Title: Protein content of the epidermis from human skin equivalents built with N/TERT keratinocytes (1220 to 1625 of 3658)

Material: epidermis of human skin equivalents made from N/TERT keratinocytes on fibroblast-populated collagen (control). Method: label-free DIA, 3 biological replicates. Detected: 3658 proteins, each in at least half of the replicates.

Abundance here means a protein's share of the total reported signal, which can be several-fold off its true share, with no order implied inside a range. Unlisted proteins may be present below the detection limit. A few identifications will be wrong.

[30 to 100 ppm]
ATP-binding cassette sub-family F member 1 (ABCF1); ATP-binding cassette sub-family F member 3 (ABCF3); Complex I assembly factor ACAD9, mitochondrial (ACAD9); Acetyl-CoA acetyltransferase, mitochondrial (ACAT1); Golgi resident protein GCP60 (ACBD3); Cytoplasmic aconitate hydratase (ACO1); Long-chain-fatty-acid--CoA ligase 1 (ACSL1); Adenosine deaminase (ADA); Disintegrin and metalloproteinase domain-containing protein 10 (ADAM10); Double-stranded RNA-specific adenosine deaminase (ADAR); Acireductone dioxygenase (ADI1); ADP-ribosylhydrolase ARH3 (ADPRS); Proteasomal ubiquitin receptor ADRM1 (ADRM1); S-adenosylhomocysteine hydrolase-like protein 1 (AHCYL1/AHCYL2); Activator of 90 kDa heat shock protein ATPase homolog 1 (AHSA1).
Apoptosis-inducing factor 1, mitochondrial (AIFM1); Delta-1-pyrroline-5-carboxylate synthase (ALDH18A1); Alpha-aminoadipic semialdehyde dehydrogenase (ALDH7A1); Ankyrin-3 (ANK3); Rabankyrin-5 (ANKFY1); Ankyrin repeat and KH domain-containing protein 1 (ANKHD1); Ankyrin repeat domain-containing protein 35 (ANKRD35); Acidic leucine-rich nuclear phosphoprotein 32 family member A (ANP32A/ANP32B); AP-1 complex subunit gamma-1 (AP1G1); AP-2 complex subunit beta (AP2B1); AP-2 complex subunit mu (AP2M1); AP-2 complex subunit sigma (AP2S1); AP-3 complex subunit delta-1 (AP3D1); AP-3 complex subunit mu-1 (AP3M1); AP-3 complex subunit sigma-1 (AP3S1).
Arfaptin-1 (ARFIP1); Rho guanine nucleotide exchange factor 7 (ARHGEF7); ADP-ribosylation factor-like protein 1 (ARL1); Tether containing UBX domain for GLUT4 (ASPSCR1); Atlastin-3 (ATL3); Sarcoplasmic/endoplasmic reticulum calcium ATPase 2 (ATP2A2); Plasma membrane calcium-transporting ATPase 4 (ATP2B4); ATP synthase F(0) complex subunit k, mitochondrial (ATP5MK); V-type proton ATPase subunit D (ATP6V1D); V-type proton ATPase subunit H (ATP6V1H); Protein bicaudal D homolog 2 (BICD2); BolA-like protein 2 (BOLA2); Transcription factor BTF3 homolog 4 (BTF3L4); eIF5-mimic protein 1 (BZW2); Caspase-1 (CASP1).
Chromobox protein homolog 3 (CBX3); Cell cycle and apoptosis regulator protein 2 (CCAR2); PAT complex subunit CCDC47 (CCDC47); CD109 antigen (CD109); CD2-associated protein (CD2AP); Cell division cycle 5-like protein (CDC5L); CDK5 regulatory subunit-associated protein 3 (CDK5RAP3); Protein CDV3 homolog (CDV3); Calcium homeostasis endoplasmic reticulum protein (CHERP); Charged multivesicular body protein 1a (CHMP1A); Anamorsin (CIAPIN1); CDGSH iron-sulfur domain-containing protein 1 (CISD1); Cytoskeleton-associated protein 5 (CKAP5); Protein CLEC16A (CLEC16A); CAP-Gly domain-containing linker protein 1 (CLIP1).
Clusterin (CLU); Clustered mitochondria protein homolog (CLUH); N-acylneuraminate cytidylyltransferase (CMAS); 2',3'-cyclic-nucleotide 3'-phosphodiesterase (CNP); Bifunctional coenzyme A synthase (COASY); Collagen alpha-1(III) chain (COL3A1); Collagen alpha-2(IV) chain (COL4A2); Collagen alpha-1(V) chain (COL5A1); Coatomer subunit gamma-2 (COPG2); COP9 signalosome complex subunit 2 (COPS2); COP9 signalosome complex subunit 3 (COPS3); COP9 signalosome complex subunit 5 (COPS5); COP9 signalosome complex subunit 7a (COPS7A); COP9 signalosome complex subunit 8 (COPS8); Coatomer subunit zeta-1 (COPZ1).
Coactosin-like protein (COTL1); Carboxypeptidase A4 (CPA4); Copine-1 (CPNE1); Oxygen-dependent coproporphyrinogen-III oxidase, mitochondrial (CPOX); Cornulin (CRNN); Cold shock domain-containing protein E1 (CSDE1); Casein kinase I isoform alpha (CSNK1A1/CSNK1A1L); Casein kinase II subunit alpha 3 (CSNK2A3/CSNK2A1); Casein kinase II subunit beta (CSNK2B); Cysteine and glycine-rich protein 2 (CSRP2); Cleavage stimulation factor subunit 2 tau variant (CSTF2T/CSTF2); Cleavage stimulation factor subunit 3 (CSTF3); Pro-cathepsin H (CTSH); Cathepsin L2 (CTSV); Cullin-3 (CUL3).
Cytochrome b5 (CYB5A); Cytochrome b5 type B (CYB5B); Cytochrome c1, heme protein, mitochondrial (CYC1); Death-associated protein-like 1 (DAPL1); Lipoamide acyltransferase component of branched-chain alpha-keto acid dehydrogenase complex, mitochondrial (DBT); Dynactin subunit 4 (DCTN4); Protein DDI1 homolog 2 (DDI2); Probable ATP-dependent RNA helicase DDX23 (DDX23); ATP-dependent RNA helicase DDX42 (DDX42); Deoxyribose-phosphate aldolase (DERA); Delta(24)-sterol reductase (DHCR24); Dehydrogenase/reductase SDR family member 1 (DHRS1); Diablo IAP-binding mitochondrial protein (DIABLO); Protein diaphanous homolog 1 (DIAPH1); Disco-interacting protein 2 homolog B (DIP2B).
Disks large homolog 1 (DLG1); DnaJ homolog subfamily A member 1 (DNAJA1); DnaJ homolog subfamily B member 11 (DNAJB11); DnaJ homolog subfamily B member 2 (DNAJB2); Aspartyl aminopeptidase (DNPEP); Protein dpy-30 homolog (DPY30); Dr1-associated corepressor (DRAP1); Dystonin (DST); E3 ubiquitin-protein ligase DTX3L (DTX3L); Deoxyuridine 5'-triphosphate nucleotidohydrolase, mitochondrial (DUT); Cytoplasmic dynein 1 intermediate chain 2 (DYNC1I2); Dynein light chain 2, cytoplasmic (DYNLL2); Ethylmalonyl-CoA decarboxylase (ECHDC1); Extracellular matrix protein 1 (ECM1); Eukaryotic translation elongation factor 1 epsilon-1 (EEF1E1).
EF-hand domain-containing protein D2 (EFHD2); EH domain-containing protein 1 (EHD1); EH domain-containing protein 3 (EHD3/EHD1); Eukaryotic translation initiation factor 2A (EIF2A); Interferon-induced, double-stranded RNA-activated protein kinase (EIF2AK2); Translation initiation factor eIF2B subunit alpha (EIF2B1); Eukaryotic translation initiation factor 3 subunit K (EIF3K); Eukaryotic translation initiation factor 4E-binding protein 1 (EIF4EBP1); Emerin (EMD); Protein enabled homolog (ENAH); Endonuclease domain-containing 1 protein (ENDOD1); Epidermal growth factor receptor substrate 15-like 1 (EPS15L1); Endoplasmic reticulum aminopeptidase 1 (ERAP1); Epithelial splicing regulatory protein 1 (ESRP1); Exocyst complex component 4 (EXOC4).
Exocyst complex component 5 (EXOC5); Exocyst complex component 7 (EXOC7); Exosome complex component RRP41 (EXOSC4); Constitutive coactivator of PPAR-gamma-like protein 1 (FAM120A); Protein FAM162A (FAM162A); Protein FAM83B (FAM83B); Protein FAM83C (FAM83C); Protein FAM98A (FAM98A); Protein FAM98B (FAM98B); Flap endonuclease 1 (FEN1); Peptidyl-prolyl cis-trans isomerase FKBP2 (FKBP2); Putative FK506-binding protein 9-like protein (FKBP9P1/FKBP9); Far upstream element-binding protein 3 (FUBP3); Lysosomal acid glucosylceramidase (GBA1); PDZ domain-containing protein GIPC1 (GIPC1).
Beta-galactosidase (GLB1); Mannose-1-phosphate guanylyltransferase catalytic subunit beta (GMPPB); Guanine nucleotide-binding protein G(i) subunit alpha-3 (GNAI3); Guanine nucleotide-binding protein G(s) subunit alpha isoforms XLas (GNAS); Guanine nucleotide-binding protein G(I)/G(S)/G(T) subunit beta-1 (GNB1); Glucosamine-6-phosphate deaminase 1 (GNPDA1); Transmembrane glycoprotein NMB (GPNMB); Growth factor receptor-bound protein 2 (GRB2); GrpE protein homolog 1, mitochondrial (GRPEL1); Gasdermin-E (GSDME); Glutathione reductase, mitochondrial (GSR); Glycogen [starch] synthase, muscle (GYS1); Hydroxyacyl-coenzyme A dehydrogenase, mitochondrial (HADH); Host cell factor 1 (HCFC1); Heme-binding protein 1 (HEBP1).
Hexokinase HKDC1 (HKDC1/HK1); Heterogeneous nuclear ribonucleoprotein A1-like 2 (HNRNPA1L2/HNRNPA1); Heat shock factor-binding protein 1 (HSBP1); (3R)-3-hydroxyacyl-CoA dehydrogenase (HSD17B8); Protein HTATIP2 (HTATIP2); E3 ubiquitin-protein ligase HUWE1 (HUWE1); Huntingtin-interacting protein K (HYPK); Isoleucine--tRNA ligase, mitochondrial (IARS2); Isocitrate dehydrogenase [NAD] subunit beta, mitochondrial (IDH3B); Isocitrate dehydrogenase [NAD] subunit gamma, mitochondrial (IDH3G); Isopentenyl-diphosphate Delta-isomerase 1 (IDI1); Immunoglobulin-binding protein 1 (IGBP1); Interleukin-36 receptor antagonist protein (IL36RN); Scaffold protein ILK (ILK); Immunity-related GTPase family Q protein (IRGQ).
IST1 homolog (IST1); Integrin beta-6 (ITGB6); Kinesin light chain 3 (KLC3); Kallikrein-6 (KLK6); Importin subunit alpha-4 (KPNA3); Importin subunit alpha-7 (KPNA6/KPNA1/KPNA5); Keratin, type II cuticular Hb5 (KRT85/KRT3/KRT79/…); Kynurenine--oxoglutarate transaminase 3 (KYAT3); Laminin subunit alpha-3 (LAMA3); Laminin subunit beta-1 (LAMB1); Ragulator complex protein LAMTOR2 (LAMTOR2); Ragulator complex protein LAMTOR5 (LAMTOR5); Leucine carboxyl methyltransferase 1 (LCMT1); Neutrophil gelatinase-associated lipocalin (LCN2); Mitochondrial proton/calcium exchanger protein (LETM1).
LIM domain only protein 7 (LMO7); U6 snRNA-associated Sm-like protein LSm2 (LSM2); U6 snRNA-associated Sm-like protein LSm6 (LSM6); Putative RNA-binding protein Luc7-like 2 (LUC7L2/FMC1); Lymphocyte antigen 6 complex locus protein G6c (LY6G6C); Protein LZIC (LZIC); Protein mago nashi homolog 2 (MAGOHB/MAGOH); Amine oxidase [flavin-containing] A (MAOA); Microtubule-associated protein 2 (MAP2); Ensconsin (MAP7); Mitogen-activated protein kinase 3 (MAPK3); Methionine adenosyltransferase 2 subunit beta (MAT2B); Protein MEMO1 (MEMO1); Methionine aminopeptidase 2 (METAP2); Lactadherin (MFGE8).
MICAL-like protein 1 (MICALL1); 72 kDa type IV collagenase (MMP2); MOB kinase activator 1B (MOB1B/MOB1A); Small ribosomal subunit protein mS23 (MRPS23); Cytochrome c oxidase subunit 2 (MT-CO2); c-Myc-binding protein (MYCBP); Myosin-14 (MYH14); Unconventional myosin-Ib (MYO1B); Unconventional myosin-Id (MYO1D); Unconventional myosin-Ie (MYO1E); Myoferlin (MYOF); N-alpha-acetyltransferase 15, NatA auxiliary subunit (NAA15); N-alpha-acetyltransferase 16, NatA auxiliary subunit (NAA16/NAA15); N-alpha-acetyltransferase 50 (NAA50); Gamma-soluble NSF attachment protein (NAPG).
Nicotinate phosphoribosyltransferase (NAPRT); Nuclear autoantigenic sperm protein (NASP); NADH dehydrogenase [ubiquinone] 1 alpha subcomplex subunit 10, mitochondrial (NDUFA10); NADH dehydrogenase [ubiquinone] 1 alpha subcomplex subunit 11 (NDUFA11); NADH dehydrogenase [ubiquinone] 1 alpha subcomplex subunit 13 (NDUFA13); NADH dehydrogenase [ubiquinone] 1 alpha subcomplex subunit 9, mitochondrial (NDUFA9); Acyl carrier protein, mitochondrial (NDUFAB1); NADH dehydrogenase [ubiquinone] 1 alpha subcomplex assembly factor 2 (NDUFAF2); NADH dehydrogenase [ubiquinone] iron-sulfur protein 5 (NDUFS5); Nebulette (NEBL); Nuclear factor NF-kappa-B p105 subunit (NFKB1); Protein NipSnap homolog 3A (NIPSNAP3A); Deaminated glutathione amidase (NIT1); Nucleolar and coiled-body phosphoprotein 1 (NOLC1); Nucleolar protein 58 (NOP58).
Nuclear protein localization protein 4 homolog (NPLOC4); Vesicle-fusing ATPase (NSF); Cytosolic purine 5'-nucleotidase (NT5C2); Cytosolic 5'-nucleotidase 3A (NT5C3A); Nucleobindin-1 (NUCB1); Nuclear pore glycoprotein p62 (NUP62); Ornithine aminotransferase, mitochondrial (OAT); 5-oxoprolinase (OPLAH); Oxysterol-binding protein 1 (OSBP); Protein kinase C and casein kinase substrate in neurons protein 2 (PACSIN2); Platelet-activating factor acetylhydrolase IB subunit alpha1 (PAFAH1B3); Bifunctional 3'-phosphoadenosine 5'-phosphosulfate synthase 1 (PAPSS1); Poly [ADP-ribose] polymerase 1 (PARP1); Procollagen C-endopeptidase enhancer 1 (PCOLCE); Prenylcysteine oxidase 1 (PCYOX1).
Choline-phosphate cytidylyltransferase A (PCYT1A/PCYT1B); Programmed cell death protein 10 (PDCD10); Membrane-associated progesterone receptor component 2 (PGRMC2); Phosphatidylinositol-binding clathrin assembly protein (PICALM); PITH domain-containing protein 1 (PITHD1); Phospholipase B-like 1 (PLBD1); 1-phosphatidylinositol 4,5-bisphosphate phosphodiesterase beta-3 (PLCB3); 5'-3' exonuclease PLD3 (PLD3); Protein PML (PML); Pinin (PNN); Pyridoxine-5'-phosphate oxidase (PNPO); Inorganic pyrophosphatase 2, mitochondrial (PPA2); Peptidyl-prolyl cis-trans isomerase C (PPIC); Peptidyl-prolyl cis-trans isomerase F, mitochondrial (PPIF); Protein phosphatase 1G (PPM1G).
Protein phosphatase methylesterase 1 (PPME1); Protein phosphatase 1 regulatory subunit 14B (PPP1R14B); Protein phosphatase 1 regulatory subunit 14C (PPP1R14C); Serine/threonine-protein phosphatase 2A 55 kDa regulatory subunit B alpha isoform (PPP2R2A); Serine/threonine-protein phosphatase 2B catalytic subunit beta isoform (PPP3CB/PPP3CA); Calcineurin subunit B type 1 (PPP3R1); 5'-AMP-activated protein kinase catalytic subunit alpha-1 (PRKAA1); cAMP-dependent protein kinase type II-alpha regulatory subunit (PRKAR2A); Protein arginine N-methyltransferase 1 (PRMT1); Pre-mRNA-processing factor 40 homolog A (PRPF40A); Pre-mRNA-processing-splicing factor 8 (PRPF8); Protein PRRC1 (PRRC1); Protein PRRC2C (PRRC2C); 26S proteasome non-ATPase regulatory subunit 10 (PSMD10); Phosphoserine phosphatase (PSPH).
Polypyrimidine tract-binding protein 3 (PTBP3); Peptidyl-tRNA hydrolase 2, mitochondrial (PTRH2); Putative peptidyl-tRNA hydrolase PTRHD1 (PTRHD1); Transcriptional activator protein Pur-alpha (PURA); Pyrin domain-containing protein 1 (PYDC1); Ras-related protein Rab-21 (RAB21); Ras-related protein Rab-2A (RAB2A/RAB2B); Ras-related protein Rab-5B (RAB5B); Geranylgeranyl transferase type-2 subunit alpha (RABGGTA); Rab-like protein 6 (RABL6); RNA-binding protein Raly (RALY); Ran-binding protein 6 (RANBP6/IPO5); Ras-related protein Rap-2b (RAP2B); Serine hydrolase RBBP9 (RBBP9); RNA-binding protein 12 (RBM12).
RNA-binding protein 4 (RBM4/RBM4B); RNA-binding motif protein, X chromosome (RBMX/RBMXL1); E3 ubiquitin-protein ligase RBX1 (RBX1); Reticulocalbin-3 (RCN3); Radixin (RDX); ATP-dependent DNA helicase Q1 (RECQL); Transcription factor p65 (RELA); RNA ligase 1 (RLIG1); Replication protein A 32 kDa subunit (RPA2); Replication protein A 14 kDa subunit (RPA3); Large ribosomal subunit protein eL15 (RPL15); Large ribosomal subunit protein eL34 (RPL34); Regulation of nuclear pre-mRNA domain-containing protein 1B (RPRD1B); Ribosome biogenesis regulatory protein homolog (RRS1); Protein S100-A13 (S100A13).
Histone deacetylase complex subunit SAP18 (SAP18); Small COPII coat GTPase SAR1A (SAR1A); Lysosome membrane protein 2 (SCARB2); Sec1 family domain-containing protein 1 (SCFD1); Sec1 family domain-containing protein 2 (SCFD2); Succinate dehydrogenase [ubiquinone] iron-sulfur subunit, mitochondrial (SDHB); Epidermal retinol dehydrogenase 2 (SDR16C5); Protein SEC13 homolog (SEC13); Vesicle-trafficking protein SEC22b (SEC22B); SEC23-interacting protein (SEC23IP); Protein transport protein Sec31A (SEC31A); Protein transport protein Sec61 subunit beta (SEC61B); Protein transport protein Sec61 subunit gamma (SEC61G); Septin-10 (SEPTIN10); Septin-11 (SEPTIN11).
Septin-8 (SEPTIN8); Serpin A12 (SERPINA12); Pigment epithelium-derived factor (SERPINF1); Splicing factor 3B subunit 2 (SF3B2); Splicing factor 3B subunit 5 (SF3B5); Splicing factor 3B subunit 6 (SF3B6); Small glutamine-rich tetratricopeptide repeat-containing protein alpha (SGTA); SH3 domain-binding protein 1 (SH3BP1/BARGIN); Superkiller complex protein 8 (SKIC8); Antileukoproteinase (SLPI); SWI/SNF complex subunit SMARCC2 (SMARCC2/SMARCC1); U5 small nuclear ribonucleoprotein 200 kDa helicase (SNRNP200); U5 small nuclear ribonucleoprotein 40 kDa protein (SNRNP40); U1 small nuclear ribonucleoprotein 70 kDa (SNRNP70); U1 small nuclear ribonucleoprotein C (SNRPC).
Sorting nexin-2 (SNX2); Sorting nexin-5 (SNX5); Ankyrin repeat domain-containing protein SOWAHC (SOWAHC); Signal peptidase complex subunit 2 (SPCS2); Serine/arginine-rich splicing factor 12 (SRSF12/SRSF10); Serine/arginine-rich splicing factor 6 (SRSF6); StAR-related lipid transfer protein 5 (STARD5); Stomatin-like protein 2, mitochondrial (STOML2); Succinate--CoA ligase [ADP-forming] subunit beta, mitochondrial (SUCLA2); FACT complex subunit SPT16 (SUPT16H); Transcription elongation factor SPT5 (SUPT5H); Supervillin (SVIL); Synaptotagmin-like protein 1 (SYTL1); Transforming acidic coiled-coil-containing protein 2 (TACC2); Transcription elongation regulator 1 (TCERG1).
Very-long-chain enoyl-CoA reductase (TECR); Transcription factor A, mitochondrial (TFAM); Protein-glutamine gamma-glutamyltransferase E (TGM3); Fructose-2,6-bisphosphatase TIGAR (TIGAR); Mitochondrial import inner membrane translocase subunit Tim13 (TIMM13); Tight junction protein 1 (TJP1); Triokinase/FMN cyclase (TKFC); Transmembrane emp24 domain-containing protein 10 (TMED10); Lamina-associated polypeptide 2, isoform alpha (TMPO); Transportin-1 (TNPO1); Transportin-2 (TNPO2); Mitochondrial import receptor subunit TOM20 homolog (TOMM20); Mitochondrial import receptor subunit TOM70 (TOMM70); DNA topoisomerase 1 (TOP1); Tumor protein 63 (TP63).
Tripeptidyl-peptidase 2 (TPP2); Heat shock protein 75 kDa, mitochondrial (TRAP1); CCA tRNA nucleotidyltransferase 1, mitochondrial (TRNT1); Tumor susceptibility gene 101 protein (TSG101); Tuftelin (TUFT1); NEDD8-activating enzyme E1 catalytic subunit (UBA3); Ubiquitin-like modifier-activating enzyme 6 (UBA6); NEDD8-conjugating enzyme Ubc12 (UBE2M); Ubiquitin-conjugating enzyme E2 Z (UBE2Z); Ubiquitin-like domain-containing CTD phosphatase 1 (UBLCP1); Ubiquilin-1 (UBQLN1/UBQLN2); Ubiquitin carboxyl-terminal hydrolase isozyme L5 (UCHL5); E3 UFM1-protein ligase 1 (UFL1); UDP-glucose:glycoprotein glucosyltransferase 1 (UGGT1); Uridine 5'-monophosphate synthase (UMPS).
Ubiquitin carboxyl-terminal hydrolase 15 (USP15); Ubiquitin carboxyl-terminal hydrolase 47 (USP47); Ubiquitin carboxyl-terminal hydrolase 7 (USP7); Vesicle-associated membrane protein 8 (VAMP8); Vasodilator-stimulated phosphoprotein (VASP); Prefoldin subunit 3 (VBP1); Non-selective voltage-gated ion channel VDAC3 (VDAC3); Visinin-like protein 1 (VSNL1); von Willebrand factor A domain-containing protein 5A (VWA5A); Serine/threonine-protein kinase WNK1 (WNK1); Exportin-1 (XPO1); Transcriptional coactivator YAP1 (YAP1); Zinc finger CCCH domain-containing protein 15 (ZC3H15); Zinc finger CCCH-type antiviral protein 1 (ZC3HAV1); mRNA decay activator protein ZFP36L2 (ZFP36L2).
Protein ZNRD2 (ZNRD2).